GLYMA_16G142600 V-type proton ATPase subunit H in Glycine max

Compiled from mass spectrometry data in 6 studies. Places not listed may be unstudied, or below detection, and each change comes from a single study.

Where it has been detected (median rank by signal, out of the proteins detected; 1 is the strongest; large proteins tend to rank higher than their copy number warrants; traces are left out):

root [rank 680 of 5500 (1 study)]
leaf [rank 820 of 1900 (3 studies, 680 to 890)]
radicle [rank 1200 of 3100 (1 study)]
alternative protein food [rank 2200 of 4300 (1 study)]